Title: Dehydrogenase/reductase 11 (DHRS11) in Oryctolagus cuniculus

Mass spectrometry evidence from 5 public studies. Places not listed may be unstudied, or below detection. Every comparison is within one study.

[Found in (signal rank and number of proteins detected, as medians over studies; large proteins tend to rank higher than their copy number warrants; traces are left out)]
heart left ventricle — #310 of 4300 (1 study)
liver — #260 of 800 (3 studies, 250 to 580)
seminal plasma — #220 of 390 (1 study)
liver (Oryctolagus cuniculus with Rabbit haemorrhagic disease virus) — #560 of 1200 (1 study)